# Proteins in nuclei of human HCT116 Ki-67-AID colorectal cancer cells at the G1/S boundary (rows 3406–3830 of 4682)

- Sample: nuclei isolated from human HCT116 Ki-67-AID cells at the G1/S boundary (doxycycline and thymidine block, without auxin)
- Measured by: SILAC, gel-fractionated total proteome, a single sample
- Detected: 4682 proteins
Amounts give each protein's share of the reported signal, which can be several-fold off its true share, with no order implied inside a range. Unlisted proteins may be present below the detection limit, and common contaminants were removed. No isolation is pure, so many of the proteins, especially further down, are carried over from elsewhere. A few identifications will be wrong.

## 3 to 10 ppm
- ABCF1 | usual location: cytoplasm and nucleus
- ABHD5 | usual location: cytoplasm and lipid droplet
- ABI2 | usual location: cytoplasm and nucleus
- ACOT8 | usual location: peroxisome
- ACTR10 | usual location: cytoplasm and cytoskeleton
- ADCY3 | usual location: cell membrane and cytoplasm
- ADH5 | usual location: cytoplasm
- ADRM1 | usual location: cytoplasm and nucleus
- ADSS2 | usual location: cytoplasm and mitochondrion
- AGTRAP | usual location: endoplasmic reticulum and Golgi
- AHCYL2 | usual location: cytoplasm and microsome
- AK1 | usual location: cytoplasm
- ANAPC4 | usual location: nucleus
- ANKFY1 | usual location: cytoplasm and endosome membrane
- AP2S1 | usual location: cell membrane and membrane
- APOBEC3C | usual location: nucleus and cytoplasm
- AREL1
- ARFGEF1 | usual location: cytoplasm and perinuclear region
- ARFRP1 | usual location: Golgi
- ARL6IP4 | usual location: nucleus and nucleolus
- ARRDC1 | usual location: cell membrane
- ASH2L | usual location: nucleus
- ASMTL
- ASS1 | usual location: cytoplasm and cytosol
- ATP11C | usual location: cell membrane and endoplasmic reticulum
- ATP7A | usual location: Golgi and cell membrane
- ATRIP | usual location: nucleus
- ATXN2 | usual location: cytoplasm
- B3GNT3 | usual location: Golgi
- B4GALNT1 | usual location: Golgi
- BAIAP2L1 | usual location: cytoplasm and cytoskeleton
- BCL2L1 | usual location: mitochondrion and cytoplasmic vesicle
- BEND3 | usual location: nucleus and nucleolus
- BICD2 | usual location: Golgi and cytoplasm
- BIN1 | usual location: nucleus and cytoplasm
- BPNT2 | usual location: Golgi
- BRCC3 | usual location: nucleus and cytoplasm
- BRK1 | usual location: cytoplasm and cytoskeleton
- BRWD1 | usual location: cytoplasm and nucleus
- BST2 | usual location: Golgi and cell membrane
- C1orf122
- C2CD5 | usual location: cytoplasmic vesicle membrane and cytoplasm
- C8orf33
- CAPN7 | usual location: nucleus
- CARM1 | usual location: nucleus and cytoplasm
- CC2D1B | usual location: nucleus
- CCDC127
- CCDC144A/CCDC144CP
- CCDC90B | usual location: mitochondrion
- CCDC93 | usual location: early endosome
- CCNC | usual location: nucleus
- CCNY | usual location: cell membrane and nucleus
- CDCA5 | usual location: nucleus and chromosome
- CDK12 | usual location: nucleus
- CDKAL1 | usual location: endoplasmic reticulum
- CDKN1A | usual location: cytoplasm and nucleus
- CDKN2AIP | usual location: nucleus and nucleoplasm
- CDYL | usual location: nucleus and chromosome
- CGGBP1 | usual location: nucleus
- CHCHD6 | usual location: mitochondrion
- CHD6 | usual location: nucleus and nucleoplasm
- CHMP5 | usual location: cytoplasm and cytosol
- CHMP6 | usual location: endomembrane system and endosome membrane
- CINP | usual location: nucleus
- CLCN2 | usual location: cell membrane and basolateral cell membrane
- CLMN | usual location: membrane
- CLTB | usual location: cytoplasmic vesicle membrane and membrane
- CMTR1 | usual location: nucleus
- CMTR2 | usual location: nucleus and cytoplasm
- CNBP | usual location: nucleus and cytoplasm
- COA7 | usual location: mitochondrion
- COG6 | usual location: Golgi
- COG7 | usual location: Golgi
- COMMD7 | usual location: cytoplasmic vesicle
- COQ7 | usual location: mitochondrion and nucleus
- CSTF2T | usual location: nucleus
- CXADR | usual location: cell membrane and basolateral cell membrane
- DAAM1 | usual location: cytoplasm and cytoskeleton
- DAGLB | usual location: cell membrane
- DCAF8 | usual location: nucleus and cytoplasm
- DCP1A | usual location: cytoplasm and p-body
- DCTN6 | usual location: cytoplasm and cytoskeleton
- DCUN1D3 | usual location: cell membrane and cytoplasm
- DDT/DDTL | usual location: cytoplasm
- DEF6 | usual location: cytoplasm and cell membrane
- DENND4C | usual location: cytoplasmic vesicle membrane and cell membrane
- DERL2 | usual location: endoplasmic reticulum
- DHRSX | usual location: lipid droplet and secreted
- DIP2B | usual location: cell projection and dendrite
- DLG5 | usual location: cell junction and cell membrane
- DMXL1
- DNAJC15 | usual location: mitochondrion
- DNAJC8 | usual location: nucleus
- DOHH
- DPM3 | usual location: endoplasmic reticulum
- DPP3 | usual location: cytoplasm and cytosol
- DRG2 | usual location: nucleus and cytoplasm
- DUSP3 | usual location: nucleus and cytoplasm
- DYNLL1 | usual location: cytoplasm and cytoskeleton
- EHF/ELF3 | usual location: nucleus
- EHMT1 | usual location: nucleus and chromosome
- EIF1AX/EIF1AY | usual location: cytoplasm
- EIF4G3
- EML3 | usual location: cytoplasm and cytoskeleton
- ENOPH1 | usual location: cytoplasm and nucleus
- EPHB4/EPHB3 | usual location: cell membrane
- ERCC4 | usual location: nucleus and chromosome
- ETV6 | usual location: nucleus
- EXOC8 | usual location: cytoplasm and perinuclear region
- FAAH | usual location: endomembrane system and cytoplasm
- FAM91A1 | usual location: Golgi and cytoplasmic vesicle
- FBXL20 | usual location: cytoplasm
- FBXO11 | usual location: nucleus and chromosome
- FHL2 | usual location: cytoplasm and nucleus
- FKBP15 | usual location: cytoplasm and cell projection
- FLVCR1 | usual location: cell membrane and mitochondrion
- FNDC3A | usual location: Golgi
- FRMD8 | usual location: cytoplasm and cytosol
- FRYL
- FUNDC2 | usual location: mitochondrion and nucleus
- FURIN | usual location: Golgi and cell membrane
- FYCO1 | usual location: cytoplasmic vesicle and autophagosome
- GALE
- GATAD1 | usual location: nucleus
- GCC1 | usual location: cytoplasm and Golgi
- GCLM
- GDA
- GID8 | usual location: cytoplasm and nucleus
- GPATCH1
- GPATCH4
- GPD1L | usual location: cytoplasm
- GPKOW | usual location: nucleus
- GPT2
- GPX4 | usual location: mitochondrion and cytoplasm
- GSK3B | usual location: cytoplasm and nucleus
- GTF2B | usual location: nucleus and chromosome
- HAUS5 | usual location: cytoplasm and cytoskeleton
- HAX1 | usual location: mitochondrion and endoplasmic reticulum
- HERPUD1 | usual location: endoplasmic reticulum
- HK2 | usual location: mitochondrion and cytoplasm
- HMGA1 | usual location: nucleus and chromosome
- HOMEZ | usual location: nucleus
- HSPA4L | usual location: cytoplasm and nucleus
- ICE2 | usual location: nucleus
- INF2 | usual location: cytoplasm and perinuclear region
- INPP5F | usual location: membrane and clathrin-coated pit
- INPP5K | usual location: endoplasmic reticulum and cytoplasm
- IQGAP3
- ISCA2 | usual location: mitochondrion
- ISG15 | usual location: cytoplasm and secreted
- ISG20L2 | usual location: nucleus and nucleolus
- ITSN2 | usual location: cytoplasm
- JAGN1 | usual location: endoplasmic reticulum
- JAK1 | usual location: endomembrane system
- JUND | usual location: nucleus
- KANSL3 | usual location: nucleus and mitochondrion
- KCTD14
- KDM4B | usual location: nucleus
- KDM5A | usual location: nucleus and nucleolus
- KLF16 | usual location: nucleus
- KLHL7 | usual location: nucleus and cytoplasm
- LAMTOR3 | usual location: late endosome membrane
- LAMTOR4 | usual location: lysosome
- LDAH | usual location: lipid droplet and endoplasmic reticulum
- LGALS8 | usual location: cytoplasmic vesicle and cytoplasm
- LIG4 | usual location: nucleus
- LIME1 | usual location: cell membrane
- LSM3 | usual location: nucleus
- MAD2L1 | usual location: nucleus and chromosome
- MAP1B | usual location: cytoplasm and cytoskeleton
- MAPK14 | usual location: cytoplasm and nucleus
- MBTPS2 | usual location: membrane and cytoplasm
- MCFD2 | usual location: endoplasmic reticulum and Golgi
- MCMBP | usual location: nucleus
- MEAF6 | usual location: nucleus and nucleolus
- MECP2 | usual location: nucleus
- MED22 | usual location: nucleus
- MED31 | usual location: nucleus
- MEMO1
- MGA | usual location: nucleus
- MGAT2 | usual location: Golgi
- MIDEAS | usual location: nucleus
- MLYCD | usual location: cytoplasm and mitochondrion
- MMAA | usual location: mitochondrion and cytoplasm
- MPC2 | usual location: mitochondrion
- MPG | usual location: cytoplasm and mitochondrion
- MPHOSPH6 | usual location: nucleus and nucleolus
- MRPL12 | usual location: mitochondrion
- MRPL32 | usual location: mitochondrion
- MRPL52 | usual location: mitochondrion
- MTFMT | usual location: mitochondrion
- MTMR1 | usual location: cell membrane and cytoplasm
- MTRES1 | usual location: mitochondrion
- MVB12A | usual location: cytoplasm and nucleus
- MYG1 | usual location: nucleus and nucleoplasm
- NAAA | usual location: lysosome and membrane
- NAE1 | usual location: cell membrane
- NAGK
- NAPG | usual location: membrane and Golgi
- NASP | usual location: cytoplasm and nucleus
- NCAPG2 | usual location: nucleus
- NDUFAF5 | usual location: mitochondrion
- NDUFS5 | usual location: mitochondrion
- NFATC2 | usual location: cytoplasm and nucleus
- NHERF1 | usual location: cytoplasm and apical cell membrane
- NLRP2 | usual location: cytoplasm
- NLRX1 | usual location: mitochondrion
- NMI | usual location: cytoplasm and nucleus
- NOL12 | usual location: nucleus and nucleolus
- NRBP1 | usual location: cytoplasm and cell cortex
- NRDC | usual location: mitochondrion and cell projection
- NRF1 | usual location: nucleus
- NSD3 | usual location: nucleus and chromosome
- NT5DC1
- NUBP2 | usual location: nucleus and cytoplasm
- NUBPL | usual location: mitochondrion
- NUDT12 | usual location: cytoplasm and peroxisome
- NUDT5 | usual location: nucleus
- NUS1 | usual location: endoplasmic reticulum
- OASL | usual location: nucleus and nucleolus
- OGFR | usual location: cytoplasm and nucleus
- ORMDL1 | usual location: endoplasmic reticulum
- OSBPL11 | usual location: late endosome membrane and Golgi
- OTUB1 | usual location: cytoplasm
- PAAT | usual location: cytoplasm and mitochondrion
- PACS1 | usual location: Golgi
- PAFAH1B1 | usual location: cytoplasm and cytoskeleton
- PALD1 | usual location: cytoplasm and cytosol
- PALLD | usual location: cytoplasm and cytoskeleton
- PAPOLB/PAPOLA | usual location: nucleus
- PARD3 | usual location: cytoplasm and endomembrane system
- PARP12 | usual location: nucleus and Golgi
- PAXX | usual location: nucleus and chromosome
- PDLIM2 | usual location: cytoplasm and nucleus
- PDSS2 | usual location: mitochondrion
- PEF1 | usual location: cytoplasm and endoplasmic reticulum
- PEPD
- PEX13 | usual location: peroxisome
- PEX3 | usual location: peroxisome
- PFDN5 | usual location: nucleus and cytoplasm
- PIK3R4 | usual location: late endosome and cytoplasmic vesicle
- PKN1 | usual location: cytoplasm and nucleus
- PLEKHA5 | usual location: cytoplasm
- PMF1 | usual location: nucleus and chromosome
- PMVK | usual location: cytoplasm and cytosol
- PNPLA8 | usual location: endoplasmic reticulum and mitochondrion
- PNPO
- POLG2 | usual location: mitochondrion
- POLR1D | usual location: nucleus and nucleolus
- POLR1F | usual location: nucleus and nucleolus
- POLR3C | usual location: nucleus
- POM121 | usual location: nucleus and nuclear pore complex
- PPP1R14B | usual location: cytoplasm
- PPP4C | usual location: cytoplasm and nucleus
- PPTC7 | usual location: mitochondrion
- PRCC | usual location: nucleus
- PRRC1 | usual location: Golgi and cytoplasm
- PRXL2B | usual location: cytoplasm and cytosol
- PSMB6 | usual location: cytoplasm and nucleus
- PSMB9 | usual location: cytoplasm and nucleus
- PSMF1 | usual location: cytoplasm and endoplasmic reticulum
- PSMG1 | usual location: cytoplasm and endoplasmic reticulum
- PTPN9 | usual location: cytoplasm
- PUM1 | usual location: cytoplasm and p-body
- PURB/PURG | usual location: nucleus
- PUSL1
- QDPR
- QPCTL | usual location: Golgi
- RAB11FIP5 | usual location: cytoplasm and recycling endosome membrane
- RAB36 | usual location: Golgi
- RAB3GAP2 | usual location: cytoplasm and endoplasmic reticulum
- RAB43 | usual location: cytoplasmic vesicle and phagosome
- RAB8B | usual location: cell membrane and cytoplasmic vesicle
- RABL3
- RAPGEF2 | usual location: cytoplasm and perinuclear region
- RBM15B | usual location: nucleus and nucleoplasm
- RBM6 | usual location: nucleus
- RBM7 | usual location: nucleus and nucleoplasm
- REEP4 | usual location: endoplasmic reticulum
- REPS1 | usual location: membrane and clathrin-coated pit
- RETREG3 | usual location: endoplasmic reticulum
- RFX5 | usual location: nucleus
- RHBDD2 | usual location: Golgi
- RIDA | usual location: cytoplasm and nucleus
- RNMT | usual location: nucleus
- ROR2 | usual location: cell membrane
- RPL29 | usual location: cytoplasm
- RPL36AL | usual location: cytoplasm
- RPS6KA1/RPS6KA2/RPS6KA3 | usual location: nucleus and cytoplasm
- RPTOR | usual location: lysosome and cytoplasm
- RPUSD3 | usual location: mitochondrion
- RRAGA/RRAGB | usual location: cytoplasm and nucleus
- RRM1 | usual location: cytoplasm
- RRN3 | usual location: nucleus and nucleolus
- RSL24D1 | usual location: nucleus and nucleolus
- RSRC2
- RTN4IP1 | usual location: mitochondrion
- S100A10
- S100A13 | usual location: cytoplasm and secreted
- SAMD1 | usual location: nucleus and chromosome
- SCARB1 | usual location: cell membrane and membrane
- SCYL1 | usual location: cytoplasm and cytoskeleton
- SDF2 | usual location: secreted
- SEC62 | usual location: endoplasmic reticulum
- SELENOS | usual location: endoplasmic reticulum and cytoplasm
- SENP7 | usual location: cytoplasm
- SETD1A | usual location: nucleus and chromosome
- SETX | usual location: nucleus and nucleoplasm
- SGPP1 | usual location: endoplasmic reticulum and cell membrane
- SH3GL1 | usual location: cytoplasm and early endosome membrane
- SIRPA/SIRPB1 | usual location: membrane
- SLC11A2 | usual location: early endosome membrane and apical cell membrane
- SLC19A1 | usual location: cell membrane and apical cell membrane
- SLC25A16 | usual location: mitochondrion
- SLC25A19 | usual location: mitochondrion
- SLC25A25 | usual location: mitochondrion
- SLC25A36 | usual location: mitochondrion
- SLC26A6 | usual location: cell membrane and apical cell membrane
- SLC27A3 | usual location: mitochondrion
- SLC29A2 | usual location: apical cell membrane and basolateral cell membrane
- SLC30A6 | usual location: Golgi
- SLC38A2 | usual location: cell membrane
- SLC39A11 | usual location: cell membrane and nucleus
- SLC39A9 | usual location: Golgi and cell membrane
- SLC4A1AP | usual location: nucleus and cytoplasm
- SLC9A6 | usual location: endosome membrane and recycling endosome membrane
- SLMAP | usual location: cell membrane and sarcolemma
- SMPD1 | usual location: lysosome and lipid droplet
- SMS
- SNF8 | usual location: cytoplasm and endosome membrane
- SNRPC | usual location: nucleus
- SNX1 | usual location: endosome membrane and Golgi
- SNX14 | usual location: lysosome and late endosome membrane
- SORT1 | usual location: Golgi and endosome membrane
- SPC24 | usual location: nucleus and chromosome
- SPINT2 | usual location: cell membrane and cytoplasm
- SQSTM1 | usual location: cytoplasmic vesicle and autophagosome
- SRC | usual location: cell membrane and mitochondrion
- SRP19 | usual location: cytoplasm and nucleus
- SRSF4 | usual location: nucleus
- SRSF5 | usual location: nucleus
- STAMBP | usual location: nucleus and membrane
- STBD1 | usual location: preautophagosomal structure membrane and endoplasmic reticulum
- STEAP2 | usual location: endosome membrane and cell membrane
- STK10 | usual location: cell membrane
- STK11IP | usual location: cytoplasm
- STRN3 | usual location: cytoplasm and membrane
- STX17 | usual location: endoplasmic reticulum and smooth endoplasmic reticulum membrane
- STX2 | usual location: membrane
- STX3 | usual location: apical cell membrane and nucleus
- STXBP3 | usual location: cytoplasm and cytosol
- SYNE1 | usual location: nucleus and cytoplasm
- SYNJ1 | usual location: cytoplasm and perinuclear region
- TAF8 | usual location: nucleus and cytoplasm
- TANC2 | usual location: cell projection and dendritic spine
- TBC1D10A | usual location: cell projection and microvillus
- TBC1D23 | usual location: Golgi and cytoplasmic vesicle
- TENT4B | usual location: nucleus and nucleolus
- TES | usual location: cytoplasm and cell junction
- THAP12
- THG1L | usual location: cytoplasm and mitochondrion
- THNSL1
- TIMM22 | usual location: mitochondrion
- TMED5 | usual location: endoplasmic reticulum and Golgi
- TMEM115 | usual location: Golgi
- TMEM126B | usual location: mitochondrion
- TMEM200A | usual location: membrane
- TMEM223 | usual location: mitochondrion
- TMEM65 | usual location: cell membrane and mitochondrion
- TMEM87A | usual location: cell membrane and Golgi
- TMPPE | usual location: membrane
- TMPRSS11E | usual location: cell membrane and secreted
- TOMM40L | usual location: mitochondrion
- TOPBP1 | usual location: nucleus and chromosome
- TRAPPC1 | usual location: Golgi and endoplasmic reticulum
- TRAPPC4 | usual location: postsynaptic cell membrane and Golgi
- TRAPPC5 | usual location: Golgi and endoplasmic reticulum
- TRAPPC6B | usual location: Golgi and endoplasmic reticulum
- TRIM32 | usual location: cytoplasm and mitochondrion
- TRIM41 | usual location: cytoplasm and nucleus
- TRIO | usual location: cytoplasm and cell projection
- TRMT112 | usual location: nucleus and nucleoplasm
- TSPYL1 | usual location: nucleus and nucleolus
- TTC7B | usual location: cytoplasm and cytosol
- TUBGCP2 | usual location: cytoplasm and cytoskeleton
- TXLNA
- TXNDC15 | usual location: cell projection and cilium membrane
- TXNL4A | usual location: nucleus
- TYMP
- UBE2A | usual location: late endosome and lysosome
- UBE2J2 | usual location: endoplasmic reticulum
- UBE2K | usual location: cytoplasm
- UBE2M
- UBE2O | usual location: cytoplasm and nucleus
- UBE2V2
- UBR1 | usual location: cytoplasm and cytosol
- UBXN1 | usual location: cytoplasm
- UNG | usual location: mitochondrion and nucleus
- UQCC2 | usual location: mitochondrion
- USP33 | usual location: cytoplasm and perinuclear region
- USP34
- USP46/USP12 | usual location: cytoplasm
- UXT | usual location: cytoplasm and nucleus
- VMA12 | usual location: cytoplasmic vesicle and copi-coated vesicle membrane
- VPS11 | usual location: endosome and late endosome membrane
- VPS16 | usual location: late endosome membrane and lysosome
- VPS26C | usual location: endosome
- VRK3 | usual location: nucleus and cytoplasm
- WASF1 | usual location: cytoplasm and cytoskeleton
- WDR7
- WTAP | usual location: nucleus and nucleoplasm
- XXYLT1 | usual location: endoplasmic reticulum
- YEATS2 | usual location: nucleus
- YEATS4 | usual location: nucleus
- YIF1B | usual location: endoplasmic reticulum and Golgi
- YIPF6 | usual location: Golgi
- YTHDC1 | usual location: nucleus
- YTHDC2 | usual location: cytoplasm and perinuclear region
- YTHDF2 | usual location: cytoplasm and cytosol
- ZC3HC1 | usual location: nucleus
- ZDHHC6 | usual location: endoplasmic reticulum
- ZKSCAN1 | usual location: nucleus
- ZNF462 | usual location: nucleus
- ZNF629 | usual location: nucleus
- ZNFX1 | usual location: mitochondrion and cytoplasm